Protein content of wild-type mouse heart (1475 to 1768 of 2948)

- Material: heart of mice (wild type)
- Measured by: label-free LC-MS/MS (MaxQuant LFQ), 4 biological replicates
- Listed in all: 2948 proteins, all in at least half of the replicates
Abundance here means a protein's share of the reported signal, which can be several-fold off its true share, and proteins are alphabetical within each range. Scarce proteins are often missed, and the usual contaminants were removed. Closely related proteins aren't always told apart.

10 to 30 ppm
- 4-aminobutyrate aminotransferase, mitochondrial (Abat)
- ATP-binding cassette sub-family D member 3 (Abcd3)
- N-acyl-aromatic-L-amino acid amidohydrolase (carboxylate-forming) (Acy3)
- Alpha-adducin (Add1)
- Hydroxyacid-oxoacid transhydrogenase, mitochondrial (Adhfe1)
- Proteasomal ubiquitin receptor ADRM1 (Adrm1)
- Afamin (Afm)
- A-kinase anchor protein 12 (Akap12)
- RAC-alpha serine/threonine-protein kinase (Akt1)
- RAC-beta serine/threonine-protein kinase (Akt2)
- Alpha-methylacyl-CoA racemase (Amacr)
- AP-2 complex subunit alpha-1 (Ap2a1)
- Apolipoprotein C-I (Apoc1)
- ADP-ribosylation factor 5 (Arf5)
- Rho GTPase-activating protein 1 (Arhgap1)
- Actin-related protein 2/3 complex subunit 5-like protein (Arpc5l)
- Acid ceramidase (Asah1)
- V-type proton ATPase subunit E 1 (Atp6v1e1)
- Calpain-1 catalytic subunit (Capn1)
- F-actin-capping protein subunit alpha-1 (Capza1)
- CD151 antigen (Cd151)
- Hematopoietic progenitor cell antigen CD34 (Cd34)
- Centromere protein V (Cenpv)
- Complement factor B (Cfb)
- Complement factor D (Cfd)
- Complement factor H (Cfh)
- Coiled-coil-helix-coiled-coil-helix domain containing 10 (Chchd10)
- Coiled-coil-helix-coiled-coil-helix domain-containing protein 7 (Chchd7)
- Cysteine and histidine-rich domain-containing protein 1 (Chordc1)
- Anamorsin (Ciapin1)
- CDGSH iron-sulfur domain-containing protein 2 (Cisd2)
- Chloride intracellular channel protein 1 (Clic1)
- Chloride intracellular channel protein 5 (Clic5)
- Mitochondrial disaggregase (Clpb)
- Clathrin light chain A (Clta)
- Cordon-bleu protein-like 1 (Cobll1)
- Collagen alpha-2(I) chain (Col1a2)
- Coronin-1C (Coro1c)
- Coronin-6 (Coro6)
- Oxygen-dependent coproporphyrinogen-III oxidase, mitochondrial (Cpox)
- Cold shock domain-containing protein E1 (Csde1)
- Cystatin-C (Cst3)
- Cullin-2 (Cul2)
- Cullin-4A (Cul4a)
- Dephospho-CoA kinase domain-containing protein (Dcakd)
- Probable ATP-dependent RNA helicase DDX6 (Ddx6)
- Deoxyguanosine kinase, mitochondrial (Dguok)
- Dehydrogenase/reductase SDR family member 1 (Dhrs1)
- Mitochondrial import inner membrane translocase subunit TIM14 (Dnajc19)
- Dystrobrevin alpha (Dtna)
- EH domain-binding protein 1-like protein 1 (Ehbp1l1)
- Eukaryotic translation initiation factor 3 subunit C (Eif3c)
- Eukaryotic translation initiation factor 3 subunit G (Eif3g)
- Eukaryotic translation initiation factor 4 gamma 2 (Eif4g2)
- Eukaryotic translation initiation factor 5 (Eif5)
- Phenylalanine--tRNA ligase, mitochondrial (Fars2)
- Phenylalanine--tRNA ligase alpha subunit (Farsa)
- Phenylalanine--tRNA ligase beta subunit (Farsb)
- Flotillin-2 (Flot2)
- Fibronectin (Fn1)
- Protein farnesyltransferase/geranylgeranyltransferase type-1 subunit alpha (Fnta)
- Lysosomal alpha-glucosidase (Gaa)
- Gamma-glutamylcyclotransferase (Ggct)
- Glia maturation factor beta (Gmfb)
- Guanine nucleotide-binding protein G(I)/G(S)/G(O) subunit gamma-12 (Gng12)
- Guanine nucleotide-binding protein G(I)/G(S)/G(O) subunit gamma-5 (Gng5)
- Glucosamine-6-phosphate deaminase 1 (Gnpda1)
- H-2 class I histocompatibility antigen, Q10 alpha chain (H2-Q10)
- Guanosine-3',5'-bis(diphosphate) 3'-pyrophosphohydrolase MESH1 (Hddc3)
- Non-histone chromosomal protein HMG-17 (Hmgn2)
- Heme oxygenase 2 (Hmox2)
- Heterogeneous nuclear ribonucleoprotein H2 (Hnrnph2)
- Heterogeneous nuclear ribonucleoprotein Q (Hnrnpr)
- GTPase HRas (Hras)
- Heat shock protein 105 kDa (Hsph1)
- Ig kappa chain V-II region 26-10 (Igkv1-110)
- Immunity-related GTPase family M protein 1 (Irgm1)
- Iron-sulfur cluster assembly 1 homolog, mitochondrial (Isca1)
- Jupiter microtubule associated homolog 1 (Jpt1)
- Serine beta-lactamase-like protein LACTB, mitochondrial (Lactb)
- Lysosome-associated membrane glycoprotein 2 (Lamp2)
- Vesicular integral-membrane protein VIP36 (Lman2)
- m-AAA protease-interacting protein 1, mitochondrial (Maip1)
- Dual specificity mitogen-activated protein kinase kinase 2 (Map2k2)
- Dual specificity mitogen-activated protein kinase kinase 4 (Map2k4)
- Microtubule-associated protein RP/EB family member 1 (Mapre1)
- Myristoylated alanine-rich C-kinase substrate (Marcks)
- Muscleblind-like protein 1 (Mbnl1/Mbnl2)
- Malonyl-CoA-acyl carrier protein transacylase, mitochondrial (Mcat)
- Methyl-CpG-binding protein 2 (Mecp2)
- Mitochondrial fission factor (Mff)
- Macrophage mannose receptor 1 (Mrc1)
- Large ribosomal subunit protein uL10m (Mrpl10)
- Large ribosomal subunit protein uL15m (Mrpl15)
- Large ribosomal subunit protein uL16m (Mrpl16)
- Large ribosomal subunit protein uL22m (Mrpl22)
- Large ribosomal subunit protein mL37 (Mrpl37)
- Large ribosomal subunit protein uL4m (Mrpl4)
- Large ribosomal subunit protein mL40 (Mrpl40)
- Large ribosomal subunit protein mL50 (Mrpl50)
- Large ribosomal subunit protein bL9m (Mrpl9)
- Small ribosomal subunit protein mS23 (Mrps23)
- Large ribosomal subunit protein mL65 (Mrps30)
- Small ribosomal subunit protein mS31 (Mrps31)
- Small ribosomal subunit protein uS5m (Mrps5)
- Small ribosomal subunit protein uS9m (Mrps9)
- RNA-binding protein Musashi homolog 2 (Msi2)
- Mitochondrial amidoxime reducing component 2 (Mtarc2)
- Mitochondrial carrier homolog 1 (Mtch1)
- Myeloid-derived growth factor (Mydgf)
- Myosin-11 (Myh11)
- N-acetyl-D-glucosamine kinase (Nagk)
- Complex I intermediate-associated protein 30, mitochondrial (Ndufaf1)
- Na(+)/H(+) exchange regulatory cofactor NHE-RF2 (Nherf2)
- NHL repeat-containing protein 2 (Nhlrc2)
- Nucleoside diphosphate kinase A (Nme1)
- Nucleoside diphosphate kinase 3 (Nme3)
- Nicotinamide/nicotinic acid mononucleotide adenylyltransferase 3 (Nmnat3)
- BOS complex subunit NOMO1 (Nomo1)
- Iron-sulfur cluster transfer protein NUBPL (Nubpl)
- Peroxisomal coenzyme A diphosphatase NUDT7 (Nudt7)
- Oxysterol-binding protein-related protein 1 (Osbpl1a)
- Osteoclast-stimulating factor 1 (Ostf1)
- Mitochondrial inner membrane protein OXA1L (Oxa1l)
- Ig kappa chain V-V region HP 93G7 (P01645)
- Serine/threonine-protein kinase PAK 2 (Pak2)
- Ethanolamine-phosphate cytidylyltransferase (Pcyt2)
- Astrocytic phosphoprotein PEA-15 (Pea15)
- Xaa-Pro dipeptidase (Pepd)
- Peroxisomal biogenesis factor 19 (Pex19)
- Prefoldin subunit 6 (Pfdn6)
- Profilin-2 (Pfn2)
- Popeye domain-containing protein 1 (Popdc1)
- Popeye domain-containing protein 2 (Popdc2)
- Peptidyl-prolyl cis-trans isomerase-like 1 (Ppil1)
- Protein phosphatase methylesterase 1 (Ppme1)
- Serine/threonine-protein phosphatase PP1-alpha catalytic subunit (Ppp1ca)
- Protein phosphatase 1 regulatory subunit 12A (Ppp1r12a)
- Protein phosphatase inhibitor 2 (Ppp1r2)
- 5'-AMP-activated protein kinase subunit beta-2 (Prkab2)
- cAMP-dependent protein kinase catalytic subunit beta (Prkacb)
- 5'-AMP-activated protein kinase subunit gamma-1 (Prkag1)
- Glucosidase 2 subunit beta (Prkcsh)
- Protein arginine N-methyltransferase 1 (Prmt1)
- ribose-phosphate diphosphokinase (Prps1l1)
- Exopolyphosphatase PRUNE1 (Prune1)
- Peroxiredoxin-like 2A (Prxl2a)
- 26S proteasome non-ATPase regulatory subunit 9 (Psmd9)
- Parathymosin (Ptms)
- Ras-related protein Rab-3A (Rab3a)
- Geranylgeranyl transferase type-2 subunit alpha (Rabggta)
- UV excision repair protein RAD23 (Rad23a)
- RNA-binding protein 38 (Rbm38/Rbm24)
- CapZ-interacting protein (Rcsd1)
- Retinol dehydrogenase 13 (Rdh13)
- Retinol dehydrogenase 14 (Rdh14)
- Mitochondrial Rho GTPase 1 (Rhot1)
- Large ribosomal subunit protein eL42 (Rpl36a)
- Large ribosomal subunit protein eL38 (Rpl38)
- Small ribosomal subunit protein eS27 (Rps27)
- Ras-related protein R-Ras2 (Rras2)
- Ribosome-binding protein 1 (Rrbp1)
- Protein S100-A13 (S100a13)
- Deoxynucleoside triphosphate triphosphohydrolase SAMHD1 (Samhd1)
- Lysosome membrane protein 2 (Scarb2)
- Protein SCO2 homolog, mitochondrial (Sco2)
- Protein SEC13 homolog (Sec13)
- Protein transport protein Sec31A (Sec31a)
- Plasma protease C1 inhibitor (Serping1)
- Gamma-sarcoglycan (Sgcg)
- Small glutamine-rich tetratricopeptide repeat-containing protein alpha (Sgta)
- SH3 domain-containing kinase-binding protein 1 (Sh3kbp1)
- Spermine synthase (Sms)
- Extracellular superoxide dismutase [Cu-Zn] (Sod3)
- Serine/arginine-rich splicing factor 1 (Srsf1)
- Serine/arginine-rich splicing factor 3 (Srsf3)
- Stomatin-like protein 2, mitochondrial (Stoml2)
- Syntaxin-12 (Stx12)
- ATP-dependent RNA helicase SUPV3L1, mitochondrial (Supv3l1)
- Surfeit locus protein 4 (Surf4)
- Very-long-chain enoyl-CoA reductase (Tecr)
- Transforming growth factor-beta-induced protein ig-h3 (Tgfbi)
- Thimet oligopeptidase (Thop1)
- Mitochondrial import inner membrane translocase subunit Tim21 (Timm21)
- Complex I assembly factor TIMMDC1, mitochondrial (Timmdc1)
- TIP41-like protein (Tiprl)
- Transmembrane protein 11, mitochondrial (Tmem11)
- Transmembrane protein 70, mitochondrial (Tmem70)
- Trimethyllysine dioxygenase, mitochondrial (Tmlhe)
- Toll-interacting protein (Tollip)
- TOM1-like protein 2 (Tom1l2)
- Tubulin polymerization-promoting protein family member 3 (Tppp3)
- Cdc42-interacting protein 4 (Trip10)
- Tumor susceptibility gene 101 protein (Tsg101)
- Thioredoxin domain-containing protein 17 (Txndc17)
- Ubiquitin-protein ligase E3A (Ube3a)
- E3 ubiquitin-protein ligase UBR4 (Ubr4)
- Ubiquitin carboxyl-terminal hydrolase isozyme L1 (Uchl1)
- Ubiquitin carboxyl-terminal hydrolase isozyme L5 (Uchl5)
- Ubiquitin recognition factor in ER-associated degradation protein 1 (Ufd1)
- Ubiquitin carboxyl-terminal hydrolase 15 (Usp15)
- Vitronectin (Vtn)
- Tyrosine--tRNA ligase, mitochondrial (Yars2)
- Synaptobrevin homolog YKT6 (Ykt6)

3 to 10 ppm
- Putative protein-lysine deacylase ABHD14B (Abhd14b)
- Acetyl-CoA carboxylase 1 (Acaca)
- Cytosolic acyl coenzyme A thioester hydrolase (Acot7)
- DCC-interacting protein 13-alpha (Appl1)
- Sodium/potassium-transporting ATPase subunit alpha-4 (Atp1a4)
- Histone-arginine methyltransferase CARM1 (Carm1)
- Caveolae-associated protein 3 (Cavin3)
- Mitochondrial potassium channel (Ccdc51)
- CUGBP Elav-like family member 2 (Celf2)
- MICOS complex subunit Mic25 (Chchd6)
- CLIP-associating protein 2 (Clasp2)
- Coatomer subunit gamma-1 (Copg1)
- Coronin-1B (Coro1b)
- Citrate synthase (Csl)
- Cullin-1 (Cul1)
- Cullin-3 (Cul3)
- CYFIP-related Rac1 interactor B (Cyrib)
- ATP-dependent RNA helicase DDX19A (Ddx19a)
- Dihydroorotate dehydrogenase (quinone), mitochondrial (Dhodh)
- ATP-dependent RNA helicase A (Dhx9)
- Evolutionarily conserved signaling intermediate in Toll pathway, mitochondrial (Ecsit)
- Early endosome antigen 1 (Eea1)
- Ectonucleoside triphosphate diphosphohydrolase 1 (Entpd1)
- Extended synaptotagmin-1 (Esyt1)
- FAS-associated death domain protein (Fadd)
- Galactose mutarotase (Galm)
- Gbp6
- Mannose-1-phosphate guanylyltransferase catalytic subunit beta (Gmppb)
- Glutathione S-transferase A3 (Gsta3)
- Kinesin-like protein KIF1B (Kif1b)
- Endoribonuclease LACTB2 (Lactb2)
- Ragulator complex protein LAMTOR1 (Lamtor1)
- Hormone-sensitive lipase (Lipe)
- Lipoma-preferred partner homolog (Lpp)
- MAP kinase-activated protein kinase 2 (Mapkapk2)
- Methionine--tRNA ligase, cytoplasmic (Mars1)
- Large ribosomal subunit protein uL1m (Mrpl1)
- Large ribosomal subunit protein bL21m (Mrpl21)
- Large ribosomal subunit protein bL27m (Mrpl27)
- Large ribosomal subunit protein mL46 (Mrpl46)
- Large ribosomal subunit protein mL63 (Mrpl57)
- Small ribosomal subunit protein mS25 (Mrps25)
- Cytochrome b (Mt-Cyb)
- Translation initiation factor IF-2, mitochondrial (Mtif2)
- Myotubularin (Mtm1)
- Mitochondrial transcription rescue factor 1 (Mtres1)
- N-alpha-acetyltransferase 15, NatA auxiliary subunit (Naa15)
- NADH dehydrogenase [ubiquinone] 1 alpha subcomplex assembly factor 2 (Ndufaf2)
- Arginine-hydroxylase NDUFAF5, mitochondrial (Ndufaf5)
- NIF3-like protein 1 (Nif3l1)
- NAD(P)H pyrophosphatase NUDT13, mitochondrial (Nudt13)
- Diphosphoinositol polyphosphate phosphohydrolase 1 (Nudt3)
- Nuclear mitotic apparatus protein 1 (Numa1)
- OCIA domain-containing protein 2 (Ociad2)
- Polyadenylate-binding protein 1 (Pabpc1)
- Pterin-4-alpha-carbinolamine dehydratase 2 (Pcbd2)
- Programmed cell death protein 6 (Pdcd6)
- Prefoldin subunit 5 (Pfdn5)
- Phosphoacetylglucosamine mutase (Pgm3)
- Peptidyl-prolyl cis-trans isomerase NIMA-interacting 1 (Pin1)
- Periostin (Postn)
- Transcriptional regulator protein Pur-beta (Purb)
- Ras-related protein Rab-12 (Rab12)
- GTP-binding protein Rheb (Rheb)
- Ras-related GTP-binding protein A (Rraga/Rragb)
- Reticulon-4 (Rtn4)
- Protein transport protein Sec16A (Sec16a)
- Corticosteroid-binding globulin (Serpina6)
- Leukocyte elastase inhibitor (Serpinb9)
- Adapter Sh3bgrl (Sh3bgrl)
- SH3 domain-binding glutamic acid-rich-like protein 3 (Sh3bgrl3)
- Small integral membrane protein 12 (Smim12)
- Small nuclear ribonucleoprotein-associated protein B (Snrpb/Snrpn)
- U2 small nuclear ribonucleoprotein B'' (Snrpb2)
- Steroid receptor RNA activator 1 (Sra1)
- Serine/arginine-rich splicing factor 2 (Srsf2)
- Serine/arginine-rich splicing factor 7 (Srsf7)
- Striatin-3 (Strn3)
- Nesprin-1 (Syne1)
- Tubulin-specific chaperone A (Tbca)
- Tight junction protein 1 (Tjp1)
- Lamina-associated polypeptide 2, isoforms beta/delta/epsilon/gamma (Tmpo)
- Thymosin beta-4 (Tmsb4x)
- Methyltransferase like 7A1 (Tmt1a)
- Protein disulfide-isomerase TMX3 (Tmx3)
- CCA tRNA nucleotidyltransferase 1, mitochondrial (Trnt1)
- Thioredoxin domain-containing protein 12 (Txndc12)
- Vesicle-associated membrane protein 3 (Vamp3)
- Vacuolar protein sorting-associated protein VTA1 homolog (Vta1)
- Zyxin (Zyx)